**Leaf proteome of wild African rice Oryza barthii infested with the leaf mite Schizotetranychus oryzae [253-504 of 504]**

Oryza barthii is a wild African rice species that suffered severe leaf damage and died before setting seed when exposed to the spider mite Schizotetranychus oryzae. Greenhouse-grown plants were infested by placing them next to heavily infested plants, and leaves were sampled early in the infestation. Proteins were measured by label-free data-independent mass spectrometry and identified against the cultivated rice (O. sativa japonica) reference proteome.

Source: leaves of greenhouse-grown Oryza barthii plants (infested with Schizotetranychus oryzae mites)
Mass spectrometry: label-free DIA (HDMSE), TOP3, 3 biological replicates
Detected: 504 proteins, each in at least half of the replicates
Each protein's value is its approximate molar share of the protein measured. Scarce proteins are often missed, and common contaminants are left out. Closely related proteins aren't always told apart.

253. Porphobilinogen deaminase, chloroplastic (HEMC); 0.083%
254. UDP-glucose 6-dehydrogenase 4 (UGD4); 0.083%
255. Soluble inorganic pyrophosphatase (IPP); 0.083%
256. Adenylate kinase 4 (ADK-B); 0.083%
257. Fumarylacetoacetase (FAH); 0.083%
258. Os02g0328300 protein (Os02g0328300); 0.083%
259. Os08g0562100 protein (Os08g0562100); 0.082%
260. OSJNBa0044M19.9 protein (Os04g0386600); 0.081%
261. 40S ribosomal protein S2, putative, expressed (LOC_Os03g59310); 0.08%
262. Dirigent protein (JAC1); 0.08%
263. 40S ribosomal protein S21 (Os03g0667800); 0.08%
264. Large ribosomal subunit protein uL16y (SG12); 0.079%
265. Os12g0189300 protein (Os12g0189300); 0.079%
266. Small ribosomal subunit protein eS4 (RPS4); 0.079%
267. Fructose-1,6-bisphosphatase, cytosolic (CFBP1); 0.078%
268. Pyruvate kinase (Os04g0677500); 0.078%
269. Allene oxide cyclase, chloroplastic (AOC); 0.078%
270. Cold shock domain protein 1 (CSP1); 0.077%
271. Os01g0805300 protein (Os01g0805300); 0.077%
272. Xyloglucan endotransglycosylase/hydrolase protein 8 (XTH8); 0.077%
273. Glyceraldehyde-3-phosphate dehydrogenase 3, cytosolic (GAPC3); 0.076%
274. Alpha-mannosidase (Os11g0525600); 0.076%
275. Chitin elicitor-binding protein (CEBIP); 0.076%
276. Os04g0613600 protein (Os04g0613600); 0.076%
277. Os01g0531500 protein (Os01g0531500); 0.075%
278. Os09g0279500 protein (Os09g0279500); 0.075%
279. Superoxide dismutase [Cu-Zn] 2 (SODCC2); 0.075%
280. Glutathione S-transferase GSTU6, putative, expressed (LOC_Os10g38700); 0.074%
281. Os08g0266300 protein (Os08g0266300); 0.074%
282. ATP-citrate synthase beta chain protein 1 (ACLB-1); 0.074%
283. Actin-7 (ACT7); 0.073%
284. UDP-glucose 6-dehydrogenase 3 (UGD3); 0.073%
285. Os03g0452300 protein (LOC_Os03g34040); 0.073%
286. 60S ribosomal protein L13 (Os06g0115500); 0.072%
287. Os07g0529600 protein (Os07g0529600); 0.071%
288. 14-3-3-like protein GF14-A (GF14A); 0.071%
289. Os03g0284400 protein (LOC_Os03g17580); 0.071%
290. Monodehydroascorbate reductase 3, cytosolic (MDAR3); 0.07%
291. Os04g0501000 protein (Os04g0501000); 0.07%
292. Branched-chain amino acid aminotransferase-like (Os01g0238500); 0.07%
293. 40S ribosomal protein S3, putative, expressed (LOC_Os03g38000); 0.069%
294. Photosystem II CP43 reaction center protein (psbC); 0.069%
295. 60S ribosomal protein L17 (LOC_Os03g04590); 0.068%
296. Os04g0602100 protein (Os04g0602100); 0.068%
297. Os01g0711400 protein (Os01g0711400); 0.068%
298. Heat shock 70 kDa protein BIP1 (BIP1); 0.068%
299. Os04g0538100 protein (Os04g0538100); 0.068%
300. Carboxypeptidase (Os05g0268500); 0.067%
301. ATP synthase (Os02g0131300); 0.067%
302. Os09g0538000 protein (Os09g0538000); 0.067%
303. Glycosyl hydrolase family 3 N terminal domain containing protein, expressed (LOC_Os03g53860); 0.067%
304. 3-oxoacyl-[acyl-carrier-protein] synthase (Os06g0196600); 0.066%
305. Superoxide dismutase [Mn], mitochondrial (SODA); 0.066%
306. Glutathione S-transferase (GST); 0.066%
307. Os01g0357100 protein (Os01g0357100); 0.066%
308. Ribosomal protein L19 (LOC_Os03g21940); 0.066%
309. Carboxypeptidase (Os05g0582800); 0.065%
310. Polyprotein of EF-Ts, chloroplastic (PETs); 0.065%
311. Elongation factor 1-gamma 2 (Os02g0220500); 0.065%
312. Os02g0662100 protein (Os02g0662100); 0.065%
313. Carboxypeptidase (Os06g0186400); 0.064%
314. Aconitate hydratase (LOC_Os03g04410); 0.064%
315. 14-3-3-like protein GF14-E (GF14E); 0.064%
316. Glucose-1-phosphate adenylyltransferase small subunit 2, chloroplastic/amyloplastic/cytosolic (AGPS2); 0.063%
317. Actin-3 (ACT3); 0.063%
318. Os02g0244700 protein (Os02g0244700); 0.063%
319. Os06g0705100 protein (Os06g0705100); 0.061%
320. Glutaredoxin-C6 (GRXC6); 0.061%
321. Uroporphyrinogen decarboxylase 2, chloroplastic (Os03g0337600); 0.061%
322. Proteasome subunit beta type-2 (PBD1); 0.06%
323. Probable L-ascorbate peroxidase 4, peroxisomal (APX4); 0.06%
324. Eukaryotic initiation factor 4A-3 (Os02g0146600); 0.06%
325. Large ribosomal subunit protein uL14c (rpl14); 0.059%
326. Peroxidase (prx86); 0.059%
327. Probable glutathione S-transferase DHAR2, chloroplastic (DHAR2); 0.059%
328. Os09g0467200 protein (Os09g0467200); 0.058%
329. Aspartic proteinase (RAP); 0.058%
330. Os06g0729650 protein (Os06g0729650); 0.057%
331. Os12g0569300 protein (LOC_Os12g38150); 0.057%
332. Expressed protein (LOC_Os03g01030); 0.057%
333. Protochlorophyllide reductase A, chloroplastic (PORA); 0.057%
334. Large ribosomal subunit protein uL2cz/uL2cy (rpl2-A); 0.057%
335. Succinate--CoA ligase [ADP-forming] subunit beta, mitochondrial (Os02g0621700); 0.056%
336. Os02g0280500 protein (Os02g0280500); 0.056%
337. Mitochondrial outer membrane protein porin 1 (VDAC1); 0.056%
338. Os01g0841600 protein (Os01g0841600); 0.056%
339. Methylmalonate semi-aldehyde dehydrogenase (Os07g0188800); 0.056%
340. Os02g0704800 protein (Os02g0704800); 0.055%
341. Cell death associated protein (Os05g0410200); 0.055%
342. Os01g0191200 protein (Os01g0191200); 0.054%
343. 14-3-3-like protein GF14-D (GF14D); 0.054%
344. Os07g0171100 protein (Os07g0171100); 0.054%
345. Probable methylenetetrahydrofolate reductase (NADH) (Os03g0815200); 0.054%
346. Peroxiredoxin-2E-1, chloroplastic (PRXIIE-1); 0.053%
347. Chaperone protein ClpC2, chloroplastic (CLPC2); 0.053%
348. Os02g0720900 protein (Os02g0720900); 0.053%
349. Glucose-1-phosphate adenylyltransferase large subunit 1, chloroplastic/amyloplastic (AGPL1); 0.053%
350. Lactoylglutathione lyase (Os05g0230900); 0.053%
351. Pyruvate dehydrogenase E1 component subunit beta (Os09g0509200); 0.053%
352. Os03g0399800 protein (Os03g0399800); 0.053%
353. Aspartate aminotransferase, cytoplasmic (Os01g0760600); 0.053%
354. Cell division cycle protein 48, putative, expressed (LOC_Os03g05730); 0.052%
355. Enoyl-[acyl-carrier-protein] reductase [NADH] 2, chloroplastic (Os09g0277800); 0.052%
356. Peroxidase (Os01g0326000); 0.052%
357. Glucose-6-phosphate isomerase, cytosolic A (Os03g0776000); 0.052%
358. Ribosomal protein (Os05g0388500); 0.052%
359. Os01g0673600 protein (Os01g0673600); 0.052%
360. Os07g0162500 protein (Os07g0162500); 0.051%
361. Photosystem II CP47 reaction center protein (psbB); 0.051%
362. Os01g0104400 protein (Os01g0104400); 0.051%
363. Large ribosomal subunit protein uL16c (rpl16); 0.051%
364. Glutathione reductase, cytosolic (GRC2); 0.05%
365. Probable aquaporin PIP1-2 (PIP1-2); 0.05%
366. Os12g0445200 protein (Os12g0445300); 0.05%
367. 40S ribosomal protein S9, putative, expressed (LOC_Os03g05980); 0.05%
368. Os04g0538166 protein (Os04g0538166); 0.049%
369. OSJNBa0006B20.1 protein (Os04g0435700); 0.049%
370. Os05g0150800 protein (Os05g0150800); 0.049%
371. Photosystem II D2 protein (psbD); 0.048%
372. 60S ribosomal protein L27a-3, putative, expressed (LOC_Os03g29460); 0.048%
373. UTP--glucose-1-phosphate uridylyltransferase (Os02g0117700); 0.048%
374. Succinate--CoA ligase [ADP-forming] subunit alpha, mitochondrial (Os07g0577700); 0.048%
375. Delta-aminolevulinic acid dehydratase, chloroplastic (HEMB); 0.047%
376. Non-specific lipid transfer protein-like 1 (LTPL1); 0.047%
377. Proteasome subunit beta type-1 (PBF1); 0.047%
378. Proteasome subunit beta type (OsPBA1); 0.047%
379. Puromycin-sensitive aminopeptidase (Os08g0562700); 0.046%
380. putative endo-1,31,4-beta-D-glucanase (Os05g0399100); 0.046%
381. 3-isopropylmalate dehydrogenase (Os03g0655700); 0.046%
382. Os04g0518000 protein (Os04g0518000); 0.045%
383. Os05g0568300 protein (rpl12-1); 0.045%
384. Os12g0235800 protein (Os12g0235800); 0.045%
385. Probable aldo-keto reductase 2 (Os04g0338000); 0.044%
386. Mitochondrial processing peptidase beta subunit, mitochondrial, putative, expressed (LOC_Os03g11410); 0.044%
387. Eukaryotic aspartyl protease family protein, expressed (LOC_Os12g39360); 0.043%
388. Os02g0830100 protein (Os02g0830100); 0.043%
389. Thioredoxin-like protein CDSP32, chloroplastic (CDSP32); 0.043%
390. Os03g0200500 protein (Os03g0200500); 0.042%
391. UDP-arabinopyranose mutase 3 (UAM3); 0.042%
392. Os02g0578400 protein (Os02g0578400); 0.042%
393. Chaperone protein ClpC1, chloroplastic (CLPC1); 0.042%
394. Protochlorophyllide reductase B, chloroplastic (PORB); 0.041%
395. Aspartate-semialdehyde dehydrogenase family protein, expressed (LOC_Os03g55280); 0.041%
396. Os08g0500700 protein (Os08g0500700); 0.041%
397. Os07g0546000 protein (Os07g0546000); 0.041%
398. Os01g0228600 protein (Os01g0228600); 0.041%
399. DEAD-box ATP-dependent RNA helicase 15 (AIP2); 0.041%
400. Adenine phosphoribosyltransferase 1, putative, expressed (LOC_Os12g39860); 0.04%
401. Os06g0683200 protein (Os06g0683200); 0.04%
402. Pyruvate dehydrogenase E1 component subunit alpha-1, mitochondrial (Os02g0739600); 0.04%
403. Gamma hydroxybutyrate dehydrogenase-like protein (Os02g0562700); 0.04%
404. Os08g0487800 protein (Os08g0487800); 0.04%
405. Elongation factor Tu (LOC_Os03g63410); 0.04%
406. Chitinase III-like protein (Os07g0500300); 0.04%
407. Actin-2 (ACT2); 0.04%
408. 50S ribosomal protein L4, chloroplast, putative, expressed (LOC_Os03g15870); 0.039%
409. ATP synthase subunit b, chloroplastic (atpF); 0.039%
410. Phosphoserine aminotransferase (LOC_Os03g06200); 0.038%
411. Os07g0162400 protein (Os07g0162400); 0.038%
412. Peroxidase (Os07g0677100); 0.038%
413. Probable NADPH:quinone oxidoreductase 1 (Os01g0953600); 0.038%
414. OSJNBb0004G23.6 protein (Os04g0105700); 0.038%
415. 2-C-methyl-D-erythritol 2,4-cyclodiphosphate synthase, chloroplastic (ISPF); 0.038%
416. Peptidylprolyl isomerase (Os08g0541400); 0.038%
417. ATP-citrate synthase alpha chain protein 3 (ACLA-3); 0.038%
418. Os09g0446800 protein (Os09g0446800); 0.037%
419. 14-3-3-like protein GF14-B (GF14B); 0.037%
420. Aspartate aminotransferase (Os06g0548000); 0.037%
421. 4-hydroxy-3-methylbut-2-en-1-yl diphosphate synthase (ferredoxin), chloroplastic (ISPG); 0.037%
422. Peptide methionine sulfoxide reductase A4, chloroplastic (MSRA4); 0.036%
423. Os01g0172400 protein (Os01g0172400); 0.036%
424. Peroxidase (prx11); 0.035%
425. Oxygen-dependent coproporphyrinogen-III oxidase, chloroplastic (CPX); 0.035%
426. Isocitrate dehydrogenase (OsIDHa); 0.034%
427. Os01g0933900 protein (Os01g0933900); 0.034%
428. Os03g0122200 protein (Os03g0122200); 0.034%
429. Glutathione peroxidase (Os06g0185900); 0.034%
430. Dihydrolipoamide acetyltransferase component of pyruvate dehydrogenase complex (Os08g0431300); 0.034%
431. Proteasome subunit alpha type-5 (PAE1); 0.034%
432. Os10g0492300 protein (Os10g0492300); 0.034%
433. Os02g0162500 protein (Os02g0162500); 0.034%
434. Os06g0632200 protein (Os06g0632200); 0.034%
435. Os01g0916400 protein (SBP); 0.034%
436. 60S ribosomal protein L13a-2, putative, expressed (LOC_Os03g54890); 0.034%
437. Harpin binding protein 1, putative, expressed (LOC_Os11g38260); 0.033%
438. Large ribosomal subunit protein uL5c (RPL5); 0.033%
439. Os04g0117800 protein (Os04g0117900); 0.033%
440. Os05g0116000 protein (Os05g0116000); 0.033%
441. OSJNBb0039L24.13 protein (Os04g0533300); 0.032%
442. Os07g0196200 protein (Os07g0196200); 0.032%
443. Xylose isomerase (Os07g0669100); 0.031%
444. Acyl transferase 9 (AT9); 0.031%
445. Os05g0503300 protein (Os05g0503300); 0.031%
446. ATP-dependent zinc metalloprotease FTSH 1, chloroplastic (FTSH1); 0.03%
447. D-3-phosphoglycerate dehydrogenase (Os04g0650800); 0.03%
448. 26S proteasome regulatory particle triple-A ATPase subunit4 (OsRPT4); 0.03%
449. Citrate synthase (Os02g0194100); 0.029%
450. Chalcone synthase 1 (CHS1); 0.028%
451. Abscisic acid receptor PYL10 (PYL10); 0.028%
452. Os05g0112800 protein (Os05g0112800); 0.028%
453. Os07g0663500 protein (Os07g0663500); 0.027%
454. Cysteine synthase (Os04g0165700); 0.027%
455. Os05g0429400 protein (Os05g0429400); 0.027%
456. Os06g0264300 protein (Os06g0264300); 0.027%
457. 1-deoxy-D-xylulose 5-phosphate reductoisomerase, chloroplastic (DXR); 0.026%
458. Os05g0455700 protein (Os05g0455700); 0.026%
459. Os02g0131400 protein (Os02g0131400); 0.026%
460. OSJNBa0070M12.12 protein (Os04g0687100); 0.026%
461. Small ribosomal subunit protein RACK1y (RACK1B); 0.025%
462. 70 kDa heat shock protein (LOC_Os03g16860); 0.025%
463. Chloroplast chaperonin 10, putative, expressed (LOC_Os10g41710); 0.025%
464. Glutathione S-transferase, N-terminal domain containing protein, expressed (LOC_Os03g04260); 0.025%
465. Os01g0682500 protein (Os01g0682500); 0.024%
466. NAD-dependent isocitrate dehydrogenase c (OsIDHc:2); 0.024%
467. Heat shock cognate 70 kDa protein, putative, expressed (LOC_Os03g16920); 0.023%
468. Aspartic proteinase oryzasin-1 (Os05g0567100); 0.023%
469. Thioredoxin X, chloroplastic (TRX-X); 0.023%
470. Os01g0574600 protein (Os01g0574600); 0.023%
471. Os09g0249700 protein (Os09g0249700); 0.022%
472. Amine oxidase (Os04g0269600); 0.022%
473. Glutamate--cysteine ligase A, chloroplastic (GSH1-1); 0.021%
474. Os05g0456300 protein (Os05g0456300); 0.021%
475. Os07g0516200 protein (Os07g0516200); 0.021%
476. Os04g0644400 protein (Os04g0644400); 0.021%
477. Phenylalanine ammonia-lyase (Os04g0518100); 0.021%
478. Os03g0859600 protein (Os03g0859700); 0.02%
479. Os08g0139100 protein (Os08g0139100); 0.02%
480. Bifunctional aminoacyl-tRNA synthetase, putative, expressed (LOC_Os12g25710); 0.019%
481. Aldehyde dehydrogenase (Os09g0440300); 0.019%
482. Tubulin beta-8 chain (TUBB8); 0.019%
483. 60S ribosomal protein L6 (Os02g0591700); 0.019%
484. Os04g0535600 protein (Os04g0535600); 0.019%
485. Alcohol dehydrogenase 1 (ADH1); 0.018%
486. Cysteine synthase (RCS3); 0.017%
487. Peroxidase (prx41); 0.017%
488. Os05g0157200 protein (Os05g0157200); 0.016%
489. 26S proteasome regulatory particle non-ATPase subunit12 (OsRPN12); 0.016%
490. Os09g0482400 protein (Os09g0482400); 0.015%
491. Alanine--tRNA ligase (LOC_Os10g10244); 0.014%
492. Os06g0308000 protein (Os06g0308000); 0.014%
493. Malate dehydrogenase (Os08g0434300); 0.013%
494. Tubulin alpha chain (Os03g0726100); 0.013%
495. Heat shock cognate 70 kDa protein 2, putative, expressed (LOC_Os03g60620); 0.013%
496. Carbonic anhydrase (Os01g0640000); 0.012%
497. Os12g0163700 protein (Os12g0163700); 0.011%
498. Os03g0859600 protein (Os03g0859600); 0.011%
499. 60 kDa chaperonin beta subunit (Os02g0102900); 0.0095%
500. OSJNBa0072D08.7 protein (Os04g0266900); 0.0093%
501. Peroxidase (Os06g0306300); 0.009%, seen in 2 of 3
502. 26S proteasome regulatory subunit 6A homolog (TBP1); 0.0078%
503. Elongation factor 1-gamma 1 (Os02g0220600); 0.005%
504. Eukaryotic translation initiation factor 5A (LOC_Os12g32240); 0.0044%